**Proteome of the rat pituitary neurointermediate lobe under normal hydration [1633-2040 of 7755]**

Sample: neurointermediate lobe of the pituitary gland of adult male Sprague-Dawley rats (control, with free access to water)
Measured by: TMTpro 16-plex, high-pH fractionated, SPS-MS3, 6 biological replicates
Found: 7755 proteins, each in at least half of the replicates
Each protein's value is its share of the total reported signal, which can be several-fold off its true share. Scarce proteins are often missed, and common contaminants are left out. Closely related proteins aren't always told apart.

Rank	Gene name	Accession	Protein name	Amount (ppm)
1633	Mapk8ip3	E9PSK7	C-Jun-amino-terminal kinase-interacting protein 3	170
1634	Tspan6	B0BN20	Tetraspanin	170
1635	Spart	E9PT90	Spartin	170
1636	Gprin3	D3ZF21	GPRIN family member 3	170
1637	Xrcc6	Q8VIB1	ATP-dependent DNA helicase 2 subunit 1	170
1638	Ech1	Q62651	Delta(3,5)-Delta(2,4)-dienoyl-CoA isomerase, mitochondrial	170
1639	Dlg4	P31016	Disks large homolog 4	170
1640	Clic6	Q811Q2	Chloride intracellular channel protein 6	170
1641	Oscp1	A7VLG3	Organic solute carrier protein 1	170
1642	Cyc1	D3ZFQ8	Cytochrome c-1	170
1643	Pdpr	D3ZXA6	Pyruvate dehydrogenase phosphatase regulatory subunit	170
1644	Snrnp70	B2RZ74	U1 small nuclear ribonucleoprotein 70 kDa	170
1645	Ppm1b	Q99ND8	Protein-serine/threonine phosphatase	170
1646	Prkaa1	P54645	5'-AMP-activated protein kinase catalytic subunit alpha-1	170
1647	Mtdh	Q9Z1W6	Protein LYRIC	170
1648	Mst4	F1LXV3	Serine/threonine kinase 26	170
1649	Acap2	Q5FVC7	Arf-GAP with coiled-coil, ANK repeat and PH domain-containing protein 2	170
1650	Nup155	A0A0G2K7T6	Nuclear pore complex protein Nup155	170
1651	Atxn2l	A0A0G2JYE0	Ataxin 2-like	170
1652	Marcks	F1LMW7	Myristoylated alanine-rich C-kinase substrate	170
1653	Prpf40a	D3ZJ92	Pre-mRNA processing factor 40 homolog A (Yeast) (Predicted)	170
1654	Slc9a3r2	G3V6D9	Na(+)/H(+) exchange regulatory cofactor NHE-RF	170
1655	Dync1i2	Q6AZ35	Cytoplasmic dynein 1 intermediate chain 2	170
1656	Fkbp3	B5DF03	Peptidylprolyl isomerase	170
1657	Ilf2	B2RZC6	Ilf2 protein	170
1658	Scpep1	Q920A6	Retinoid-inducible serine carboxypeptidase	170
1659	Manba	Q4FZV0	Beta-mannosidase	170
1660	Fubp1	Q32PX7	Far upstream element-binding protein 1	170
1661	Cd200	P04218	OX-2 membrane glycoprotein	170
1662	Mfn1	Q8R4Z9	Mitofusin-1	170
1663	Ppp1r1b	Q6J4I0	Protein phosphatase 1 regulatory subunit 1B	170
1664	Rpl30	P62890	Large ribosomal subunit protein eL30	170
1665	Khdrbs1	Q91V33	KH domain-containing, RNA-binding, signal transduction-associated protein 1	170
1666	Pitpnb	P53812	Phosphatidylinositol transfer protein beta isoform	170
1667	Cdkn2aip	Q5U2X0	CDKN2A-interacting protein	170
1668	Rpl17	P24049	Large ribosomal subunit protein uL22	170
1669	Cgn	D4A4X4	Cingulin	170
1670	Zyx	D4A7U1	Zyxin	170
1671	Stam2	Q5XHY7	Signal transducing adapter molecule 2	170
1672	Tsc2	D3ZLW4	Tuberin	170
1673	Rcc2	F1LVV4	Regulator of chromosome condensation 2	170
1674	Sub1	Q63396	Activated RNA polymerase II transcriptional coactivator p15	170
1675	Hnrnpa1	P04256	Heterogeneous nuclear ribonucleoprotein A1	170
1676	Lactb2	Q561R9	Endoribonuclease LACTB2	170
1677	Gstm7	P08009	Glutathione S-transferase Mu 7	170
1678	Dhx30	A0A0G2JW51	RNA helicase	170
1679	Prkcb	F1LS42	Protein kinase C	170
1680	Pdcd4	B3DM93	Programmed cell death protein 4	170
1681	Trim2	D3ZQG6	Tripartite motif-containing protein 2	170
1682	Ubfd1	G3V8E4	Similar to D7Wsu128e protein	170
1683	Athl1	D3ZY02	Protein-glucosylgalactosylhydroxylysine glucosidase	170
1684	Cops3	Q68FW9	COP9 signalosome complex subunit 3	170
1685	Pip4k2b	O88377	Phosphatidylinositol 5-phosphate 4-kinase type-2 beta	170
1686	Cltb	P08082	Clathrin light chain B	170
1687	Sart1	Q5XIW8	U4/U6.U5 tri-snRNP-associated protein 1	170
1688	Itih3	D3ZBS2	Inter-alpha-trypsin inhibitor heavy chain H3	170
1689	Bpnt1	A0A0G2K0V3	3'(2'),5'-bisphosphate nucleotidase 1	170
1690	Golga5	G3V6Z7	Golgin subfamily A member 5	170
1691	Grpel1	P97576	GrpE protein homolog 1, mitochondrial	170
1692	Nup210	P11654	Nuclear pore membrane glycoprotein 210	170
1693	Tpd52	F1MAB9	Tumor protein D52	170
1694	Npc2	F7FJQ3	Epididymal secretory protein E1	170
1695	Asap2	A0A0G2K808	ArfGAP with SH3 domain, ankyrin repeat and PH domain 2	170
1696	Ndufb10	D4A0T0	Complex I-PDSW	170
1697	Atp8b2	E9PTR4	RCG62582, isoform CRA_b	170
1698	Mut	D3ZKG1	Methylmalonyl-CoA isomerase	170
1699	Auh	F1LU71	Methylglutaconyl-CoA hydratase, mitochondrial	170
1700	Sema3e	D3Z8E2	Sema domain, immunoglobulin domain (Ig), short basic domain, secreted, (Semaphorin) 3E (Predicted)	170
1701	Glb1	D3ZUM4	Beta-galactosidase	170
1702	Dtx3l	D3Z8X6	E3 ubiquitin-protein ligase	170
1703	Cntn2	G3V758	Contactin-2	170
1704	Gpsm1	Q9R080	G-protein-signaling modulator 1	170
1705	Stxbp3	Q99PV2	Syntaxin binding protein 3, isoform CRA_a	170
1706	Coro7	O35828	Coronin-7	170
1707	Rheb	Q62639	GTP-binding protein Rheb	170
1708	Nub1	F7ES73	Negative regulator of ubiquitin-like proteins 1	170
1709	Inpp5a	D3ZZX1	Inositol polyphosphate-5-phosphatase A	170
1710	Rplp1	P19944	Large ribosomal subunit protein P1	170
1711	Nova2	F1M4H5	NOVA alternative-splicing regulator 2	170
1712	C2	Q6MG73	C3/C5 convertase	170
1713	Dnajc3	Q9R0T3	DnaJ homolog subfamily C member 3	170
1714	Zc3h18	A0A140TAG3	Zinc finger CCCH domain-containing protein 18	170
1715	Dbt	B2GV15	Dihydrolipoamide acetyltransferase component of pyruvate dehydrogenase complex	170
1716	Stk39	O88506	STE20/SPS1-related proline-alanine-rich protein kinase	170
1717	Sept6	B5DFG5	Septin	170
1718	Txlna	B2GV14	Taxilin alpha	170
1719	Klc2	B2GV74	Kinesin light chain	170
1720	Fam114a1	D4A777	Family with sequence similarity 114, member A1	170
1721	Ndufa12	F1LXA0	NADH dehydrogenase [ubiquinone] 1 alpha subcomplex subunit 12	170
1722	Ykt6	Q5EGY4	Synaptobrevin homolog YKT6	170
1723	Slc3a2	Q794F9	Amino acid transporter heavy chain SLC3A2	170
1724	Rab2b	Q3B7V5	RAB2B, member RAS oncogene family	170
1725	Ctnna2	D4A6H8	Alpha N-catenin	170
1726	Akap2	Q5U301	A-kinase anchor protein 2	170
1727	Chid1	A0JPQ9	Chitinase domain-containing protein 1	170
1728	Tmod2	P70566	Tropomodulin-2	170
1729	Tcerg1	D3ZTL0	Transcription elongation regulator 1	170
1730	Ca2	P27139	Carbonic anhydrase 2	170
1731	Tecr	Q64232	Very-long-chain enoyl-CoA reductase	170
1732	Slc8a1	Q01728	Sodium/calcium exchanger 1	170
1733	Slc17a6	Q9JI12	Vesicular glutamate transporter 2	170
1734	Serpina3n	E0A3N4	Serpina3n-like protein	170
1735	Mpi	Q68FX1	Mannose-6-phosphate isomerase	170
1736	U2af2	F2Z3T9	U2 snRNP auxiliary factor large subunit	170
1737	Acbd3	Q5XI18	Acyl-Coenzyme A binding domain containing 3	160
1738	Cnn1	Q08290	Calponin-1	160
1739	Hs1bp3	D4A6D9	HCLS1-binding protein 3	160
1740	Dlg2	Q63622	Disks large homolog 2	160
1741	Gldc	D4A5Q9	Glycine decarboxylase	160
1742	Ehd3	Q8R491	EH domain-containing protein 3	160
1743	Oat	P04182	Ornithine aminotransferase, mitochondrial	160
1744	Serpina4	Q5M8C3	Serine (Or cysteine) proteinase inhibitor, clade A (Alpha-1 antiproteinase, antitrypsin), member 4	160
1745	Map2k6	Q925D6	Mitogen-activated protein kinase kinase 6	160
1746	Nbeal1	F1M6V0	Neurobeachin-like 1	160
1747	Eml2	Q6P6T4	Echinoderm microtubule-associated protein-like 2	160
1748	Sept8	A0A0G2K7G7	Septin	160
1749	Map7d1	D4A644	MAP7 domain-containing 1	160
1750	Vps18	B5DFJ4	Vacuolar protein sorting-associated protein 18 homolog	160
1751	Cisd1	B0K020	CDGSH iron-sulfur domain-containing protein 1	160
1752	Skic8	Q4V7A0	Superkiller complex protein 8	160
1753	Ano10	D3ZF54	Anoctamin	160
1754	Uqcrc1	Q68FY0	Cytochrome b-c1 complex subunit 1, mitochondrial	160
1755	Dgkq	D3ZEY4	Diacylglycerol kinase theta	160
1756	Eefsec	B5DEJ5	Eefsec protein	160
1757	Mapre1	Q66HR2	Microtubule-associated protein RP/EB family member 1	160
1758	Carmil1	A0A0G2JXG7	Capping protein regulator and myosin 1 linker 1	160
1759	Pfdn6	Q6MGC4	H2-K region expressed gene 2, rat orthologue	160
1760	Hpcal1	P62749	Hippocalcin-like protein 1	160
1761	Tom1l2	A0A0G2K9L2	Target of myb1-like 2 membrane-trafficking protein	160
1762	Rps15a	P62246	Small ribosomal subunit protein uS8	160
1763	Apmap	A0A0G2K6G2	Adipocyte plasma membrane-associated protein	160
1764	Timm44	O35094	Mitochondrial import inner membrane translocase subunit TIM44	160
1765	Rgs7	D3ZWG2	Regulator of G-protein-signaling 7	160
1766	Ptk2	O35346	Focal adhesion kinase 1	160
1767	Ptpn9	Q641Z2	Tyrosine-protein phosphatase non-receptor type 9	160
1768	Ass1	P09034	Argininosuccinate synthase	160
1769	G3bp2	Q6AY21	G3BP stress granule assembly factor 2	160
1770	Scyl1	Q5M9F8	N-terminal kinase-like protein	160
1771	Txndc5	D3ZZC1	Thioredoxin domain-containing protein 5	160
1772	Serping1	Q6P734	Plasma protease C1 inhibitor	160
1773	Ppm1g	F1LNI5	Protein phosphatase 1G	160
1774	Msi2	F1LWE6	Musashi RNA-binding protein 2	160
1775	Zfp512	D3ZIF0	Zinc finger protein 512	160
1776	Twf1	Q5RJR2	Twinfilin-1	160
1777	Gmppb	D4A746	GDP-mannose pyrophosphorylase B	160
1778	Abcf2	A0A096MIV5	ATP-binding cassette subfamily F member 2	160
1779	Vps16	Q642A9	Vacuolar protein sorting-associated protein 16 homolog	160
1780	Pgls	G3V8D5	6-phosphogluconolactonase	160
1781	Snx4	E9PU13	Sorting nexin 4	160
1782	Dynll2	Q78P75	Dynein light chain 2, cytoplasmic	160
1783	Ndufv2	P19234	NADH dehydrogenase [ubiquinone] flavoprotein 2, mitochondrial	160
1784	Dab2ip	A0A0G2JTF2	Disabled homolog 2-interacting protein	160
1785	Akr7a2	Q8CG45	Aflatoxin B1 aldehyde reductase member 2	160
1786	C7	A0A0G2K7X7	Complement C7	160
1787	Ndufa5	Q63362	NADH dehydrogenase [ubiquinone] 1 alpha subcomplex subunit 5	160
1788	Dnajb4	Q5XIP0	DnaJ (Hsp40) homolog, subfamily B, member 4	160
1789	Prps1	P60892	Ribose-phosphate pyrophosphokinase 1	160
1790	Tbca	Q6PEC1	Tubulin-specific chaperone A	160
1791	Rps18	P62271	Small ribosomal subunit protein uS13	160
1792	Sncb	Q63754	Beta-synuclein	160
1793	Cep170b	D4A1G8	Centrosomal protein 170B	160
1794	Eif2s1	P68101	Eukaryotic translation initiation factor 2 subunit 1	160
1795	Pnma2	D4A068	PNMA family member 2	160
1796	Ankhd1	E9PTK9	Ankyrin repeat and KH domain-containing 1	160
1797	Inpp5f	D3ZKG7	Inositol polyphosphate-5-phosphatase F	160
1798	Adam10	Q10743	Disintegrin and metalloproteinase domain-containing protein 10	160
1799	Rpl9	Q6P9U5	60S ribosomal protein L9	160
1800	Lactb	D3ZFJ6	Lactamase, beta	160
1801	Gdap1l1	B4F774	Ganglioside-induced differentiation-associated protein 1-like 1	160
1802	Eno3	P15429	Beta-enolase	160
1803	Gpr158	A0A0A0MY13	Probable G-protein-coupled receptor 158	160
1804	Dnpep	Q4V8H5	Aspartyl aminopeptidase	160
1805	Epb41	A0A0G2K161	Protein 4.1	160
1806	Synrg	Q9JKC9	Synergin gamma	160
1807	Col4a2	F1M6Q3	Collagen type IV alpha 2 chain	160
1808	Ica1	Q63054	Islet cell autoantigen 1	160
1809	Mtmr7	A0A0G2K1P1	Phosphatidylinositol-3-phosphate phosphatase	160
1810	LOC100361067	Q6IE67	Proteasome subunit alpha type	160
1811	Bckdha	B1WBN3	2-oxoisovalerate dehydrogenase subunit alpha	160
1812	Syt17	A0A0G2K9H6	Synaptotagmin XVII	160
1813	Wdfy1	A0A0G2K3L8	WD repeat and FYVE domain-containing 1	160
1814	Ncoa7	F1LWN1	Nuclear receptor coactivator 7	160
1815	Fhl1	Q6P792	Four and a half LIM domains 1	160
1816	LOC686610	A0A096MJZ2	RCG21429, isoform CRA_b	160
1817	Fis1	P84817	Mitochondrial fission 1 protein	160
1818	Tfrc	Q99376	Transferrin receptor protein 1	160
1819	Hexb	Q6AXR4	Beta-hexosaminidase subunit beta	160
1820	Cherp	D3ZAX5	Calcium homeostasis endoplasmic reticulum protein	160
1821	Rpap3	Q68FQ7	RNA polymerase II-associated protein 3	160
1822	LOC108348074	F1LPD0	Collagen alpha-1(XV) chain-like	160
1823	mrpl11	A0A0G2JYU2	Mitochondrial ribosomal protein L11	160
1824	Ptplad1	D4ABI7	Very-long-chain (3R)-3-hydroxyacyl-CoA dehydratase	160
1825	Rmdn1	Q4G069	Regulator of microtubule dynamics protein 1	160
1826	Gna13	Q6Q7Y5	Guanine nucleotide-binding protein subunit alpha-13	160
1827	Vps13d	A0A0G2JYD4	Vacuolar protein sorting 13 homolog D	160
1828	Adcy6	A0A0G2K429	Adenylate cyclase type 6	160
1829	LOC681410	F1M3H8	Heterogeneous nuclear ribonucleoprotein A0	160
1830	Pcp4	P63055	Calmodulin regulator protein PCP4	160
1831	Snx9	B0BNM3	Sorting nexin	160
1832	Usp15	A0A0A0MY07	Ubiquitin carboxyl-terminal hydrolase	160
1833	Tfg	Q6AYR1	RCG52996, isoform CRA_a	160
1834	Nrxn2	Q63374	Neurexin-2	160
1835	Arpc3	B2GV73	Actin-related protein 2/3 complex subunit 3	160
1836	Dnaja3	A0A0G2K5E4	DnaJ heat shock protein family (Hsp40) member A3	160
1837	Anxa4	Q5U362	Annexin	160
1838	Rpl10	Q6PDV7	Large ribosomal subunit protein uL16	160
1839	Tiprl	A2VCX1	TIP41-like protein	160
1840	Rpl15	P61314	Large ribosomal subunit protein eL15	160
1841	Capza2	Q3T1K5	F-actin-capping protein subunit alpha-2	160
1842	Cfi	A0A0G2K135	Complement factor I	160
1843	Eps8l2	F7DLY1	EPS8-like 2	160
1844	Plcxd3	D4A1H2	Phosphatidylinositol-specific phospholipase C, X domain-containing 3	160
1845	Rab18	Q5EB77	Ras-related protein Rab-18	160
1846	Lztfl1	Q562C6	Leucine zipper transcription factor-like protein 1	160
1847	Fxr1	A0A3G2LW22	Fragile X mental retardation syndrome-related protein 1	160
1848	Tmed9	Q5I0E7	Transmembrane emp24 domain-containing protein 9	160
1849	Pmm2	B5DF46	Phosphomannomutase	160
1850	Luc7l2	B2RYP6	LUC7-like 2 (S. cerevisiae)	160
1851	Pbxip1	A2VD12	Pre-B-cell leukemia transcription factor-interacting protein 1	160
1852	Rap1gap2	A0A0G2K0S7	RAP1 GTPase-activating protein 2	160
1853	Ext2	B2RYE4	Ext2 protein	160
1854	Ndufs7	Q5RJN0	Complex I-20kD	160
1855	Arap1	F1LM60	ArfGAP with RhoGAP domain, ankyrin repeat and PH domain 1	160
1856	Psmb5	G3V7Q6	Proteasome subunit beta	160
1857	Cnrip1	Q5M7A7	CB1 cannabinoid receptor-interacting protein 1	160
1858	Tpd52l2	Q6PCT3	Tumor protein D54	160
1859	Gmppa	Q5XIC1	Mannose-1-phosphate guanylyltransferase regulatory subunit alpha	160
1860	Tubgcp2	B2RYP8	Gamma-tubulin complex component	150
1861	RGD1307500	D4A3V4	Ring finger protein 214	150
1862	Nup107	P52590	Nuclear pore complex protein Nup107	150
1863	Tnr	A0A096MJE6	Tenascin R, isoform CRA_b	150
1864	Gnl1	Q6MG06	Guanine nucleotide-binding protein-like 1	150
1865	Rapgef4	F1LQ26	Rap guanine nucleotide exchange factor 4	150
1866	Clint1	Q6DGF2	Clathrin interactor 1	150
1867	Rbm17	Q6AY02	Splicing factor 45	150
1868	Prph	P21807	Peripherin	150
1869	Tm9sf4	Q4KLL4	Transmembrane 9 superfamily member 4	150
1870	Bcat1	P54690	Branched-chain-amino-acid aminotransferase, cytosolic	150
1871	Ctsl	P07154	Procathepsin L	150
1872	Susd2	D3ZEV8	Sushi domain containing 2 (Predicted), isoform CRA_a	150
1873	Hdhd2	Q6QI86	Immediate early response 3-interacting protein 1	150
1874	Cnot3	D3ZUV9	CCR4-NOT transcription complex, subunit 3	150
1875	Gdpd1	A0A0G2K080	Lysophospholipase D GDPD1	150
1876	Sardh	Q64380	Sarcosine dehydrogenase, mitochondrial	150
1877	Qsox2	D3ZP13	Sulfhydryl oxidase	150
1878	Ccdc90b	Q4V897	Coiled-coil domain-containing protein 90B, mitochondrial	150
1879	Cxnk1	A0A654ICE6	Connexin-43	150
1880	Cc2d1a	Q66HA5	Coiled-coil and C2 domain-containing protein 1A	150
1881	Prp4k	Q5RKH1	Serine/threonine-protein kinase PRP4 homolog	150
1882	Rpl12	P23358	Large ribosomal subunit protein uL11	150
1883	Inppl1	Q9WVR3	Phosphatidylinositol 3,4,5-trisphosphate 5-phosphatase 2	150
1884	Ppp6c	Q64620	Serine/threonine-protein phosphatase 6 catalytic subunit	150
1885	Pnpla8	A0A0G2K621	Calcium-independent phospholipase A2-gamma	150
1886	Col28a1	D3ZN64	Collagen type XXVIII alpha 1 chain	150
1887	Uap1l1	B5DEH4	UDP-N-acetylglucosamine pyrophosphorylase 1-like 1	150
1888	Slit1	F1LS74	Slit homolog 1 protein	150
1889	Pitpnm1	Q5U2N3	Membrane-associated phosphatidylinositol transfer protein 1	150
1890	Tbc1d24	A0A0G2K5B0	TBC1 domain family member 24	150
1891	Gstk1	P24473	Glutathione S-transferase kappa 1	150
1892	Vps41	D3ZVH6	Vacuolar protein sorting-associated protein 41 homolog	150
1893	Ccdc93	Q5BJT7	Coiled-coil domain-containing protein 93	150
1894	Nploc4	F1LQX9	Nuclear protein localization protein 4 homolog	150
1895	Ptgr2	Q5BK81	Prostaglandin reductase 2	150
1896	Psmb4	G3V8U9	Proteasome subunit beta	150
1897	Megf10	F1MAP4	Multiple EGF-like domains 10	150
1898	Pabpc4	G3V9N0	Polyadenylate-binding protein	150
1899	Atp2c1	Q64566	Calcium-transporting ATPase type 2C member 1	150
1900	Ankmy2	A0A0G2K8N6	Ankyrin repeat and MYND domain-containing 2	150
1901	Trappc11	D3ZHI8	Trafficking protein particle complex subunit 11	150
1902	Exd2	B2GUW4	Exdl2 protein	150
1903	Dop1b	A0A0G2JXD9	DOP1 leucine zipper-like protein B	150
1904	Atad3a	Q3KRE0	ATPase family AAA domain-containing protein 3A	150
1905	Fkbp10	Q5U2V1	Peptidylprolyl isomerase	150
1906	Kpna6	A0A0G2JZS1	Importin subunit alpha	150
1907	Araf	P14056	Serine/threonine-protein kinase A-Raf	150
1908	Srgap2	D4A208	SLIT-ROBO Rho GTPase-activating protein 2	150
1909	Inpp5b	D4A2N2	Phosphoinositide 5-phosphatase	150
1910	Zc2hc1a	A0A0G2K782	Zinc finger, C2HC-type-containing 1A	150
1911	Arpc4	B2RZ72	Actin-related protein 2/3 complex subunit 4	150
1912	Supv3l1	F1LP46	ATP-dependent RNA helicase SUPV3L1, mitochondrial	150
1913	Coro1c	G3V624	Coronin	150
1914	Fxr2	B1H2A6	FMR1 autosomal homolog 2	150
1915	Larp1	F1M062	La ribonucleoprotein 1, translational regulator	150
1916	Slc39a10	D4A517	Solute carrier family 39 (Zinc transporter), member 10 (Predicted), isoform CRA_a	150
1917	Dido1	D3ZWL9	Death inducer-obliterator 1	150
1918	M0R7E6	M0R7E6	Arsenite-resistance protein 2	150
1919	Cadm3	A0A0G2K872	Cell adhesion molecule 3	150
1920	Rab3gap1	A0A0G2JXA1	Rab3 GTPase-activating protein catalytic subunit	150
1921	Sgsm2	D3ZW66	RUN and TBC1 domain containing 1 (Predicted)	150
1922	Ubr2	D5MTH0	E3 ubiquitin-protein ligase	150
1923	Erlec1	D3ZF97	Endoplasmic reticulum lectin 1	150
1924	Kmt2d	A0A0G2JVD6	[Histone H3]-lysine(4) N-trimethyltransferase	150
1925	Alpl	P08289	Alkaline phosphatase, tissue-nonspecific isozyme	150
1926	Fmnl1	A0A0G2JYU6	Formin-like 1	150
1927	Azi1	D4AEL8	5-azacytidine induced gene 1 (Predicted), isoform CRA_a	150
1928	Carkd	D3ZLK9	ATP-dependent (S)-NAD(P)H-hydrate dehydratase	150
1929	Lgi3	D3ZN61	Leucine-rich repeat LGI family, member 3	150
1930	Chkb	O54783	Choline/ethanolamine kinase	150
1931	Shmt2	Q5U3Z7	Serine hydroxymethyltransferase	150
1932	Eml1	Q4V8C3	Echinoderm microtubule-associated protein-like 1	150
1933	Gdap1	D4A5X7	Ganglioside-induced differentiation-associated-protein 1	150
1934	Rundc3a	F1LRZ9	RUN domain-containing 3A	150
1935	Agfg1	Q4KLH5	Arf-GAP domain and FG repeat-containing protein 1	150
1936	Slc6a6	P31643	Sodium- and chloride-dependent taurine transporter	150
1937	Fbxo2	Q9Z1X8	Neural F box protein NFB42	150
1938	Sfxn1	Q6AYS2	Sidoreflexin	150
1939	Rcn1	D3ZUB0	Reticulocalbin 1	150
1940	Rims2	Q9JIS1	Regulating synaptic membrane exocytosis protein 2	150
1941	Rtcd1	Q68FS8	RNA 3'-terminal phosphate cyclase	150
1942	Snap29	Q9JI56	SNAP-29 protein	150
1943	Coro2a	Q6AY36	Coronin	150
1944	Fbl	P22509	rRNA 2'-O-methyltransferase fibrillarin	150
1945	Scfd2	Q5U2R9	Sec1 family domain-containing 2	150
1946	Acp2	P20611	Lysosomal acid phosphatase	150
1947	Myrip	Q7TNY7	Rab effector MyRIP	150
1948	Ncdn	O35095	Neurochondrin	150
1949	Hspa12b	D3ZVM5	Heat shock protein family A (Hsp70) member 12B	150
1950	Snrpd2	B5DES0	Small nuclear ribonucleoprotein Sm D2	150
1951	Poldip3	D4A2B0	DNA polymerase delta-interacting protein 3	150
1952	Ift56	Q5U2N8	Intraflagellar transport protein 56	150
1953	Abcc3	O88563	ATP-binding cassette sub-family C member 3	150
1954	Acss2	B1WC11	Propionate--CoA ligase	150
1955	Pspc1	Q4KLH4	Paraspeckle component 1	150
1956	Stk38l	A4GW50	non-specific serine/threonine protein kinase	150
1957	Farsa	Q505J8	Phenylalanine--tRNA ligase alpha subunit	150
1958	Stk3	B1WBQ5	Non-specific serine/threonine protein kinase	150
1959	Fahd2a	B2RYW9	Oxaloacetate tautomerase Fahd2a, mitochondrial	150
1960	Ubqln1	A0A140TAI1	Ubiquilin 1, isoform CRA_a	150
1961	Hnrnpll	D4A3E1	Heterogeneous nuclear ribonucleoprotein L-like	150
1962	Clic4	G3V8C4	Chloride intracellular channel protein	150
1963	Crk	Q63768	Adapter molecule crk	150
1964	Grk2	F1LMA4	G protein-coupled receptor kinase	150
1965	Gcdh	D3ZT90	Glutaryl-CoA dehydrogenase	150
1966	Eif2a	D3ZUV3	Eukaryotic translation initiation factor 2A	150
1967	Smarcc1	A0A0G2K9D6	SWI/SNF-related, matrix-associated, actin-dependent regulator of chromatin, subfamily c, member 1	150
1968	Rad50	Q9JIL8	DNA repair protein RAD50	150
1969	Serpine2	G3V7Z4	Glia-derived nexin	150
1970	Capns1	M0RD20	Calcium-activated neutral proteinase small subunit	150
1971	GLTP	B0BNM9	Glycolipid transfer protein	150
1972	Cdc16	Q4V884	CDC16 cell division cycle 16 homolog (S. cerevisiae)	150
1973	Arhgef2	Q5FVC2	Rho guanine nucleotide exchange factor 2	150
1974	Psmb1	P18421	Proteasome subunit beta type-1	150
1975	Cox7b	P80431	Cytochrome c oxidase subunit 7B, mitochondrial	150
1976	Man2a2	A0A0G2JWG1	Alpha-mannosidase	150
1977	Ppm1h	Q5M821	Protein phosphatase 1H	150
1978	Hrg	A0A0G2K3G0	Histidine-rich glycoprotein	150
1979	Cog5	A0A0G2K9P5	Conserved oligomeric Golgi complex subunit 5	150
1980	Htatsf1	D4A997	HIV TAT specific factor 1 (Predicted)	150
1981	Dhrs7	D4A0T8	Dehydrogenase/reductase 7	150
1982	Ccdc91	Q6AY97	Coiled-coil domain-containing protein 91	150
1983	Hmbs	A0A0G2K1N3	Hydroxymethylbilane synthase	150
1984	Celf1	Q4QQT3	CUGBP Elav-like family member 1	150
1985	Itgb4	F1LSD3	Integrin beta	150
1986	Bag6	Q6MG49	Large proline-rich protein BAG6	150
1987	Agt	P01015	Angiotensinogen	150
1988	Ppfibp1	A0A0G2K781	PPFIA-binding protein 1	150
1989	Scai	F1M3P6	Protein SCAI	150
1990	Cul4a	B2RYJ3	Cullin 4A	150
1991	Cog4	D3ZZM3	Component of oligomeric Golgi complex 4	150
1992	Slc7a14	A0A0G2K1G8	Solute carrier family 7, member 14	150
1993	Adprhl2	B0K017	ADP-ribosylhydrolase like 2	150
1994	Dhx58	D3ZD46	RNA helicase	150
1995	Cfl2	M0RC65	Cofilin 2	150
1996	Tnpo3	D4AAM0	Transportin 3	150
1997	Strn	G3V6L8	RCG61894, isoform CRA_a	150
1998	H1fx	D3ZIX4	H1.10 linker histone	150
1999	Soga2	D4A5D4	Microtubule crosslinking factor 1	150
2000	Tmem30a	A0A0G2JXG3	Cell cycle control protein	150
2001	Oacyl	D3ZAI4	O-acyltransferase-like	150
2002	Fech	D3ZBM3	Ferrochelatase	150
2003	Ndrg4	D3Z831	Protein NDRG4	150
2004	Adk	A0A0G2JSL8	Adenosine kinase	150
2005	Pik3r4	P0C0R5	Phosphoinositide 3-kinase regulatory subunit 4	150
2006	Scaf4	Q63627	SR-related and CTD-associated factor 4	150
2007	Mcam	Q9EPF2	Cell surface glycoprotein MUC18	150
2008	Gnpda2	B5DEZ6	Glucosamine-6-phosphate isomerase	150
2009	Capn1	P97571	Calpain-1 catalytic subunit	150
2010	Nek7	D3ZBE5	Serine/threonine-protein kinase Nek7	150
2011	Gga1	Q5FVF3	Golgi-associated, gamma adaptin ear-containing, ARF-binding protein 1	150
2012	Adss	D4AEP0	Adenylosuccinate synthetase isozyme 2	150
2013	Dynll1	P63170	Dynein light chain 1, cytoplasmic	150
2014	Taok3	Q53UA7	Serine/threonine-protein kinase TAO3	150
2015	Pfkfb2	Q9JJH5	6-phosphofructo-2-kinase/fructose-2,6-bisphosphatase 2	140
2016	Kifap3	D3ZWA5	Kinesin-associated protein 3	140
2017	Camk2g	P11730	Calcium/calmodulin-dependent protein kinase type II subunit gamma	140
2018	Unc13a	Q62768	Protein unc-13 homolog A	140
2019	Pea15	Q5U318	Astrocytic phosphoprotein PEA-15	140
2020	Ccdc47	Q5U2X6	PAT complex subunit CCDC47	140
2021	Zfyve16	D4ADF6	Zinc finger FYVE-type-containing 16	140
2022	Gbe1	Q5EB55	1,4-alpha-glucan branching enzyme	140
2023	Nras	Q04970	GTPase NRas	140
2024	Ccny	F1MA89	Cyclin Y	140
2025	Tpm2	Q5FVG5	Similar to tropomyosin 1, embryonic fibroblast-rat, isoform CRA_c	140
2026	Phf24	A0A292G0W2	Gai-interacting protein	140
2027	Pon1	P55159	Serum paraoxonase/arylesterase 1	140
2028	Grb2	P62994	Growth factor receptor-bound protein 2	140
2029	Rpl35a	P04646	Large ribosomal subunit protein eL33	140
2030	Cog7	Q3T1G7	Conserved oligomeric Golgi complex subunit 7	140
2031	Camk2d	P15791	Calcium/calmodulin-dependent protein kinase type II subunit delta	140
2032	RGD1566085	D3Z8P5	Pyridoxal kinase	140
2033	Api5	B1WC49	Api5 protein	140
2034	Nenf	Q6IUR5	Neudesin	140
2035	Slmap	D3ZKE6	Sarcolemma associated protein (Predicted)	140
2036	Slc25a1	P32089	Tricarboxylate transport protein, mitochondrial	140
2037	Sh3bgrl	B5DFD8	SH3 domain-binding glutamic acid-rich-like protein	140
2038	Ggt7	Q99MZ4	Glutathione hydrolase 7	140
2039	Slc12a4	Q63632	Solute carrier family 12 member 4	140
2040	Asna1	Q4G022	Asna1 protein	140